acetyl-CoA C-acyltransferase (Mtpbeta), Drosophila melanogaster [Q9W1H8]

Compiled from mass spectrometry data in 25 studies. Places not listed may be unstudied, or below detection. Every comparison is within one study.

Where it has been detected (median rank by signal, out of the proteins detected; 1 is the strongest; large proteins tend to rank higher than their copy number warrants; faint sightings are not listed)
  flight muscle | rank 150 of 2200 (1 study)
  head | rank 240 of 5300 (3 studies, 100 to 240)
  S2R+ cells | rank 250 of 4200 (1 study)
  embryo | rank 180 of 1600 (1 study)
  female reproductive tract | rank 200 of 1700 (1 study)
  whole body | rank 360 of 4300 (2 studies, 350 to 370)
  trachea | rank 150 of 700 (1 study)
  testis | rank 450 of 5700 (1 study)
  male accessory gland | rank 240 of 1500 (1 study)
  prepupa | rank 560 of 6900 (1 study)
  S2 cells | rank 250 of 1400 (1 study)
  S2 cells (Drosophila melanogaster with Cricket paralysis virus) | rank 270 of 1400 (1 study)
  larva | rank 540 of 5100 (2 studies, 240 to 840)
  midgut | rank 350 of 1400 (3 studies, 310 to 500)

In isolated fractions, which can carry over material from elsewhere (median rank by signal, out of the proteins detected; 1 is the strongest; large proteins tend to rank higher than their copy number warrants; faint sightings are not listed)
  Kc167 cells, nucleus | rank 180 of 3600 (1 study)
  S2 cells, lipid droplets | rank 260 of 4100 (1 study)
  L2-4 cells, membranes | rank 280 of 3900 (1 study)
  brain, mitochondria | rank 240 of 2000 (1 study)
  L2-4 cells, final pellet | rank 330 of 3300 (1 study)
  L2-4 cells, chromatin | rank 340 of 3400 (1 study)
  L2-4 cells, soluble nuclear extract | rank 360 of 3800 (1 study)
  L2-4 cells, cytoplasm | rank 740 of 3300 (1 study)
  embryo, nucleus | rank 820 of 3600 (1 study)

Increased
  fat body of third instar Drosophila melanogaster larvae | POLγ exonuclease-deficient mtDNA mutator vs tamas wild-type control | 1.7-fold (n=4)
  dissected guts of adult male Drosophila melanogaster | P. entomophila infection (6 h) vs uninfected | 2-fold (n=5)
  dissected guts of adult male Drosophila melanogaster | P. entomophila infection (16 h) vs uninfected | 2.2-fold (n=5)
  dissected guts of adult female Drosophila melanogaster | P. entomophila infection (16 h) vs uninfected | 2.6-fold (n=5)

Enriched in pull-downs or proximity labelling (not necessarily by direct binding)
  anti-GFP pull-downs from ovaries of transgenic Drosophila melanogaster flies | Hrp48-GFP pull-down vs GFP alone | 3.3-fold (n=3)
  oligo-dT polyA+ RNA pull-downs from Drosophila S2 cells | formaldehyde crosslinked vs non-crosslinked | 5.1-fold (n=3)
  nucleic acid affinity pull-downs from lysates of Drosophila melanogaster S2 cells | poly(A:U) vs poly(U) | 2.9-fold (n=3)

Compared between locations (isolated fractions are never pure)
  Drosophila melanogaster | jump muscle vs flight muscle | 2.1-fold lower (n=2)